== CELE_F25B4.8 (CENP-V/GFA domain-containing protein), Caenorhabditis elegans ==

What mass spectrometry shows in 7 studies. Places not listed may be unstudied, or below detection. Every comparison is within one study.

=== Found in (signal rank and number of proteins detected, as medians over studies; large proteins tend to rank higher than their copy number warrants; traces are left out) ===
whole animal; rank 1600 of 4300 (1 study)
dauer larva; rank 2100 of 3100 (1 study)
whole body; rank 3100 of 5100 (3 studies, 2700 to 3200)
whole organism; rank 3100 of 4500 (1 study)

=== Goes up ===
adult day 5 vs adult day 1, in single whole adult Caenorhabditis elegans worms: 4× (n=11)

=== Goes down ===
adult day 10 vs adult day 5, in single whole adult Caenorhabditis elegans worms: 4.2× (n=10)
day 5 vs day 1 of adulthood, wild type, in whole adult C. elegans worms: 2.5× (n=4)